Arabidopsis thaliana CXIP4 – CAX-interacting protein 4

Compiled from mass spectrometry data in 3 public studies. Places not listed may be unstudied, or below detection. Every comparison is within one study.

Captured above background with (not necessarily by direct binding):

- anti-GFP pull-downs from 5-day-old Arabidopsis thaliana seedlings; TML-AP-2μ-linker-GFP pull-down vs Col-0 control pull-down: 9.1-fold (n=3)
- streptavidin pull-downs from 10-day-old Arabidopsis thaliana seedlings; ACINUS-TurboID vs TurboID-YFP control: quantified only in ACINUS-TurboID (n=3)
- streptavidin pull-downs from 10-day-old Arabidopsis thaliana seedlings; SR45-TurboID vs TurboID-YFP control: quantified only in SR45-TurboID (n=3)
- streptavidin pull-downs from biotin-treated Arabidopsis thaliana seedlings expressing TurboID fusions; RSB-TurboID pull-down vs YFP-TurboID control: quantified only in RSB-TD (n=3)